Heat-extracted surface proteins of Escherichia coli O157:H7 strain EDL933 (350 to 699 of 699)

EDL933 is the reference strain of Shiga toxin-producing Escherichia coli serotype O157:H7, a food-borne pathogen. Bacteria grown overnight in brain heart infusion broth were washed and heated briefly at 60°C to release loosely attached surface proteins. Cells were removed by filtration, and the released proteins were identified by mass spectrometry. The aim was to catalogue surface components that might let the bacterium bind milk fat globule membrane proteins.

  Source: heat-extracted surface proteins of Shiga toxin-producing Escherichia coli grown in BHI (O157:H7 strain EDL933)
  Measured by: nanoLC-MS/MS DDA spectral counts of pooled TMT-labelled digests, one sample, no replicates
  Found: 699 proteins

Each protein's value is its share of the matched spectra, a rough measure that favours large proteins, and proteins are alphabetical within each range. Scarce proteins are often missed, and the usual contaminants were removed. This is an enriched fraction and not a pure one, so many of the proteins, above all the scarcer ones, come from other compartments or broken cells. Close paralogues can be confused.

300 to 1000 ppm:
  A0A140JXX6 – Component of T3SS
  A9X72_14540 – Uncharacterized protein
  AB67_5258 – TolA C-terminal family protein
  accA – Acetyl-coenzyme A carboxylase carboxyl transferase subunit alpha
  accD – Acetyl-coenzyme A carboxylase carboxyl transferase subunit beta
  aceE – Pyruvate dehydrogenase E1 component
  ACU90_20300 – Bacterial OB fold family protein
  AJ318_05800 – Uncharacterized protein
  alaS – Alanine--tRNA ligase
  ansB – L-asparaginase 2
  appA_2 – Periplasmic AppA protein [includes: phosphoanhydrid phosphohydrolase and 4-phytase]
  ARC77_00265 – Uncharacterized protein
  arnB – UDP-4-amino-4-deoxy-L-arabinose--oxoglutarate aminotransferase
  aroK – Shikimate kinase 1
  atpH – ATP synthase subunit delta
  azr – Chromate reductase
  B7C53_14240 – DUF1508 domain-containing protein
  bamE – Outer membrane protein assembly factor BamE
  bcp – Thioredoxin peroxidase
  BFD68_03280 – Two-component system response regulator ArcA
  bioD – ATP-dependent dethiobiotin synthetase BioD
  BIZ41_05470 – Uncharacterized protein
  BIZ41_08775 – Uncharacterized lipoprotein YifL
  BIZ41_10320 – Phosphoesterase
  BIZ41_20255 – Uncharacterized protein
  BMT91_11300 – Biotin carboxylase
  BW70_07465 – NADPH quinone reductase MdaB
  BXT93_06955 – Enoyl-[acyl-carrier-protein] reductase
  C9E67_24100 – Zinc-binding dehydrogenase
  C9Z23_01185 – HAD-IIA family hydrolase
  CDC27_18550 – Outer membrane lipoprotein carrier protein LolA
  chaB – Putative cation transport regulator ChaB
  citD – Citrate lyase acyl carrier protein
  clpP – ATP-dependent Clp protease proteolytic subunit
  COD46_16450 – MOSC domain-containing protein
  csrA – Translational regulator CsrA
  CT144_14730 – 2-hydroxyacid dehydrogenase
  cueO – Multicopper oxidase
  D6D43_17210 – Ribonuclease I
  D7Y10_06955 – Flagellin
  D9E49_18960 – DUF2525 domain-containing protein
  dapB – 4-hydroxy-tetrahydrodipicolinate reductase
  dedD – Cell division protein DedD
  def – Peptide deformylase
  dinI_2 – DNA-damage-inducible protein DinI
  DL455_04320 – DUF3251 domain-containing protein
  dld – Quinone-dependent D-lactate dehydrogenase
  DM962_29790 – Beta-lactamase
  dmsB – Dimethylsulfoxide reductase subunit B
  dnaJ – Molecular chaperone DnaJ
  DNQ45_27055 – Glutamine ABC transporter substrate-binding protein GlnH
  dppA – Dipeptide/heme ABC transporter periplasmic binding protein
  dsbG – Thiol:disulfide interchange protein
  DT034_11240 – Uncharacterized protein
  dut – Deoxyuridine 5'-triphosphate nucleotidohydrolase
  E5S44_17060 – DNA-binding protein
  E5S58_17490 – Fimbrial chaperone protein FimC
  EADG_01883 – NADH-quinone oxidoreductase subunit F
  EAMG_01062 – Protein YgaD
  EAN77_05305 – Signal peptidase I
  EAN77_13470 – Multidrug export protein EmrA
  EARG_04233 – Serine-type D-Ala-D-Ala carboxypeptidase
  EATG_00511 – Protein TolA
  EATG_02228 – Single-stranded DNA-binding protein
  EATG_02602 – Arsenate reductase
  EATG_03483 – Modulator of Rho-dependent transcription termination (ROF)
  EAXG_01325 – Putative outer membrane protein
  EAZG_00333 – S4 RNA-binding domain-containing protein
  EBP16_11175 – Hypothetical protein
  EBP16_11225 – Formate dehydrogenase subunit alpha
  ECDG_00452 – Alkyl hydroperoxide reductase subunit F
  ECDG_01441 – BOF domain-containing protein
  ECEG_01246 – UPF0033 domain-containing protein
  ECEG_02784 – HTH-type transcriptional regulator yjdC
  ECEG_04109 – Uncharacterized protein
  ECIG_00551 – Pyruvate formate-lyase-activating enzyme
  ECKG_03208 – Lysine--tRNA ligase
  ECKG_04728 – Dimethylsulfoxide reductase, chain B
  ECMG_00654 – Putative alpha helix protein
  ECMG_02239 – Putative deoxyribonuclease YcfH
  ECOG_05437 – Bor protein lambdoid prophage DLP12-like protein
  ECP02999171_4053 – Dihydropteroate synthase
  ECP_2939 – Endonuclease I
  ECs0655 – Citrate (pro-3S)-lyase subunit beta
  ECs2913 – Nickel/cobalt homeostasis protein RcnB
  ECs3586 – HypE protein
  ECs_2280 – Stability determinant domain-containing protein
  ECXG_00555 – Iron-sulfur cluster carrier protein
  EQ830_06910 – Oxidoreductase
  ERS085366_05098 – Transcriptional regulator PchABC-homolog
  ERYG_03913 – 23S rRNA accumulation protein YceD
  espA – Secreted protein EspA
  ETECE36_03716 – Hypothetical protein
  EWT59_20015 – Uncharacterized protein YgiM
  extdb[3] – 30S ribosomal protein S4
  fbaB – Class I fructose-bisphosphate aldolase
  fepA – Siderophore enterobactin receptor FepA
  fimF_2 – Putative fimbrial FimF
  fldA – Flavodoxin
  fliC_2 – Flagellin
  folD – Bifunctional protein FolD
  frmR – Transcriptional repressor FrmR
  ftnA – Ferritin
  ftsY – Signal recognition particle receptor FtsY
  FV438_01580 – Flagellin
  FV438_12505 – Fumarylacetoacetate hydrolase family protein
  G4V05_09770 – Flavodoxin
  galU – UTP--glucose-1-phosphate uridylyltransferase
  gapC – Glyceraldehyde-3-phosphate dehydrogenase
  gcvH – Glycine cleavage system H protein
  gfcC – Capsule biosynthesis GfcC family protein
  gidB – Ribosomal RNA small subunit methyltransferase G
  GJ11_02835 – Cys-tRNA(Pro)/Cys-tRNA(Cys) deacylase
  GJ11_21665 – Uncharacterized protein
  gldA – Glycerol dehydrogenase
  glgC – Glucose-1-phosphate adenylyltransferase
  glmS – Glutamine--fructose-6-phosphate aminotransferase [isomerizing]
  gloB – Hydroxyacylglutathione hydrolase
  glpC – Anaerobic glycerol-3-phosphate dehydrogenase subunit C
  glpD – Glycerol-3-phosphate dehydrogenase
  gpmI – 2,3-bisphosphoglycerate-independent phosphoglycerate mutase
  gpt – Xanthine-guanine phosphoribosyltransferase
  greA – Transcription elongation factor GreA
  grxD – Glutaredoxin
  gst – Glutathione S-transferase
  guaB – Inosine-5'-monophosphate dehydrogenase
  GUK18_10725 – Bifunctional glutathionylspermidine amidase/synthase
  hdeB – Acid stress chaperone HdeB
  hemB – Delta-aminolevulinic acid dehydratase
  hisF – Imidazole glycerol phosphate synthase subunit HisF
  HMPREF1591_01622 – YebG protein
  HMPREF1604_01258 – OriC-binding nucleoid-associated protein
  HMPREF1604_04693 – Hypoxanthine phosphoribosyltransferase
  HMPREF1608_00705 – Ribosomal protein S16
  HMPREF1608_02291 – Colicin I receptor
  HMPREF1608_03538 – RNA polymerase sigma factor
  HMPREF1611_02293 – Iron uptake system component EfeO
  HMPREF9346_03459 – GroES-like protein
  HMPREF9347_02526 – Putative glucose-6-phosphate 1-epimerase
  HMPREF9540_02034 – PsiF repeat protein
  hyaB – Membrane-bound hydrogenase 1 large subunit
  hybC – Hydrogenase-2 large subunit
  ihfB – Integration host factor subunit beta
  iscS – Cysteine desulfurase IscS
  ispD – 2-C-methyl-D-erythritol 4-phosphate cytidylyltransferase
  ispF – 2-C-methyl-D-erythritol 2,4-cyclodiphosphate synthase
  kbl – 2-amino-3-ketobutyrate coenzyme A ligase
  kbp – Potassium binding protein Kbp
  lcl[20] – Histidinol dehydrogenase
  lcl[28] – GDP-mannose 4,6-dehydratase
  lcl[33] – putative iron binding protein from the HesB_IscA_SufA family
  lcl[34] – Tellurium resistance protein TerD
  lcl[36] – hypothetical protein
  lcl[37] – Nitrogen regulatory protein P-II
  lcl[38] – Acyl carrier protein (ACP2)
  lcl[39] – 3-oxoacyl-
  lcl[40] – Phage protein
  lcl[41] – SSU ribosomal protein S18p, zinc-independent
  lcl[45] – SSU ribosomal protein S17p (S11e)
  ldtB – L,D-transpeptidase
  lexA – LexA repressor
  livJ – Branched chain amino acid ABC transporter substrate-binding protein LivJ
  lolA – Outer membrane lipoprotein chaperone LolA
  lptA – Lipopolysaccharide export system protein LptA
  lrp – Leucine-responsive transcriptional regulator Lrp
  metJ – Met repressor
  minE – Cell division topological specificity factor
  moaB – Molybdenum cofactor biosynthesis protein B
  moaD – Molybdopterin synthase sulfur carrier subunit
  mscK – Mechanosensitive channel MscK
  msrB – Peptide methionine sulfoxide reductase MsrB
  nagA – NagA protein
  nrfA – Cytochrome c-552
  nrfB – Cytochrome c nitrite reductase pentaheme subunit
  nrfC – Cytochrome c nitrite reductase Fe-S protein
  NRG857_15415 – Periplasmic protein YqjC
  nuoG – NADH-quinone oxidoreductase
  ompW – Outer membrane protein W
  orn – Oligoribonuclease
  osmB – Osmotically-inducible lipoprotein OsmB
  osmF – ABC transporter periplasmic binding protein
  pdxJ – Pyridoxine 5'-phosphate synthase
  pdxY – Pyridoxal kinase PdxY
  pepA – Probable cytosol aminopeptidase
  pepD – Aminoacyl-histidine dipeptidase (Peptidase D)
  pepE – Peptidase E
  pepP – Proline aminopeptidase P II
  pepT – Peptidase T
  poxB – Pyruvate dehydrogenase [ubiquinone]
  prc – Peptidase, S41 family
  ptsN – Sugar-specific enzyme IIA component of PTS
  PU06_10150 – Aldoketomutase
  pyrB – Aspartate carbamoyltransferase
  qseG – Two-component system QseEF-associated lipoprotein QseG
  rbfA – Ribosome-binding factor A
  RG28_19985 – Quinol monooxygenase
  ribH – 6,7-dimethyl-8-ribityllumazine synthase
  rlmI – Ribosomal RNA large subunit methyltransferase I
  rodZ – Cytoskeleton protein RodZ
  rplB – 50S ribosomal protein L2
  rplD_1 – 50S ribosomal protein L4
  rplE – 50S ribosomal protein L5
  rplN – 50S ribosomal protein L14
  rplO – 50S ribosomal protein L15
  rplU – 50S ribosomal protein L21
  rpmB – 50S ribosomal protein L28
  rpmD – 50S ribosomal protein L30
  rpmG – 50S ribosomal protein L33
  rpsK – 30S ribosomal protein S11
  rpsL – 30S ribosomal protein S12
  rpsM – 30S ribosomal protein S13
  rpsO – 30S ribosomal protein S15
  rpsU – 30S ribosomal protein S21
  rpsV – 30S ribosomal protein S22
  rraA – Regulator of ribonuclease activity A
  sbp – CDP-diacylglycerol phosphotidylhydrolase
  sdaA – L-serine dehydratase
  sdhA – Succinate dehydrogenase flavoprotein subunit
  secB – Protein-export protein SecB
  solA – N-methyl-L-tryptophan oxidase
  speD – S-adenosylmethionine decarboxylase proenzyme
  speE – Polyamine aminopropyltransferase
  spy – Spheroplast protein Y
  sp[11]
  sp[12]
  sp[4]
  sp[6]
  sp[7]
  sp[8]
  SSJG_04480 – Uncharacterized protein
  sspB – ClpXP protease specificity-enhancing factor
  stcE – Metalloprotease StcE
  stx1 – rRNA N-glycosylase
  stx1B – Shiga toxin 1 subunit B
  terB – TerB
  terZ – Tellurite resistance protein TerZ
  tesA – Multifunctional acyl-CoA thioesterase I/protease I/lysophospholipase L1
  tldD – Metalloprotease TldD
  trpD2 – DNA-binding protein YbiB
  trpS – Tryptophan--tRNA ligase
  UMNK88_1908 – Fimbrial protein FimG
  UMNK88_3070 – Neutral zinc metallopeptidase
  uspC – Universal stress protein
  uspE – Universal stress protein E
  WP7S17E04_12990 – Lipoprotein
  WP_001296623.1 – septal ring assembly protein ZapB
  wzzB – LPS O-antigen chain length determinant protein WzzB
  xseB – Exodeoxyribonuclease 7 small subunit
  yacG – DNA gyrase inhibitor YacG
  yadF – Carbonic anhydrase
  yaeP – UPF0253 protein YaeP
  yajQ – Nucleotide-binding protein YajQ
  ybl178 – Acetolactate synthase
  ycaR – UPF0434 protein YcaR
  yccX – Acylphosphatase
  ycdX – Probable phosphatase YcdX
  yceI – Protein YceI
  ycjY_2 – Alpha/beta hydrolase
  ydjA – Putative NAD(P)H nitroreductase
  yebC – Probable transcriptional regulatory protein YebC
  yebF – Protein YebF
  yfbU – UPF0304 protein YfbU
  yfcZ – DUF406 family protein
  yggX – Probable Fe(2+)-trafficking protein
  ygiB – Lipoprotein
  ygiC – Glutathionylspermidine synthase preATP-grasp family protein
  yhjJ – Insulinase family protein
  yidB – Uncharacterized protein
  yihI – Der GTPase-activating protein YihI
  yjeI – Uncharacterized protein
  yjgA – UPF0307 protein YjgA
  yliJ – Glutathione S-transferase
  yoaB – Putative translation initiation inhibitor
  yoaH – UPF0181 protein YoaH
  yqjD – Ribosome-binding membrane protein YqjD
  ytfJ_1 – Protein YtfJ
  ytfQ – ABC transporter substrate-binding protein
  Z3269 – Transcription factor
  zinT – Metal-binding protein ZinT

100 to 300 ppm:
  A9R57_22925 – NAD(P)H nitroreductase
  AC16_0582 – ABC_trans_aux domain-containing protein
  accB – Biotin carboxyl carrier protein of acetyl-CoA carboxylase
  adk – Adenylate kinase
  ais – Lipopolysaccharide core heptose(II)-phosphate phosphatase
  AML35_28070 – DUF465 domain-containing protein
  arcB – Aerobic respiration control sensor protein
  asnS – Asparagine--tRNA ligase
  atpC – ATP synthase epsilon chain
  AU473_28455 – Chaperone lipoprotein
  azoR – FMN dependent NADH:quinone oxidoreductase
  BU64_15790 – Endoribonuclease L-PSP
  carA – Carbamoyl-phosphate synthase small chain
  cmk – Cytidylate kinase
  cpdA – 3',5'-cyclic adenosine monophosphate phosphodiesterase CpdA
  cutA – Divalent-cation tolerance protein CutA
  D9E35_06785 – Fructokinase
  dinJ – Type II toxin-antitoxin system antitoxin DinJ
  ECEG_02585 – 3-deoxy-D-manno-octulosonate 8-phosphate phosphatase KdsC
  ECJG_03108 – Toxin-antitoxin system, antitoxin component, ribbon-helix-helix fold protein
  ECOG_01550 – Putrescine-binding periplasmic protein
  ECPG_02678 – Nitrite reductase
  ECs2501 – DUF488 domain-containing protein
  ECs3480 – UPF0125 protein ECs3480
  ECs5298 – 2-hydroxyglutaryl-CoA dehydratase, D-component
  ED648_26285 – Type III secretion system LEE translocon pore-forming subunit EspD
  efp – Elongation factor P
  etpG – Type II secretion system core protein G
  fklB – Peptidyl-prolyl cis-trans isomerase
  FKO60_10665 – Dimethyl sulfoxide reductase subunit A
  folB – Dihydroneopterin aldolase
  ftsN – Cell division protein FtsN
  ftsZ – Cell division protein FtsZ
  FY127_25945 – Phage tail tape measure protein
  gorA – Glutathione reductase
  hemN – Coproporphyrinogen-III oxidase
  hlyD – UPF0194 membrane protein YbhG
  hydN – Electron transport protein HydN
  lcl[42] – hypothetical protein
  luxS – S-ribosylhomocysteine lyase
  maeB – Putative fused malic enzyme oxidoreductase putative phosphotransacetylase
  manA – Mannose-6-phosphate isomerase
  melA – Alpha-galactosidase
  mgsA – Methylglyoxal synthase
  nusB – Transcription antitermination protein NusB
  nusG – Transcription termination/antitermination protein NusG
  ppiA_1 – Peptidylprolyl isomerase
  purU – Formyltetrahydrofolate deformylase
  rfaD – ADP-glyceromanno-heptose 6-epimerase
  ribA – GTP cyclohydrolase-2
  rpe – Ribulose-phosphate 3-epimerase
  rph – Ribonuclease PH
  rplD – 50S ribosomal protein L4
  rpmE2 – 50S ribosomal protein L31 type B
  rpsI – 30S ribosomal protein S9
  rraB – Regulator of ribonuclease activity B
  secD – Protein translocase subunit SecD
  serA – 2-oxoglutarate reductase
  speB – Agmatinase
  sp[9]
  tabA – Toxin-antitoxin biofilm protein
  tdk – Thymidine kinase
  tmk – Thymidylate kinase
  tolR – Tol-Pal system protein TolR
  trpR – Trp operon repressor
  valS – Valine--tRNA ligase
  yfhL – 4Fe-4S binding protein
  ygdH – AMP nucleosidase
  ygdI – Lipoprotein
  yidC – Membrane protein insertase YidC
  ynjH – DUF1496 domain-containing protein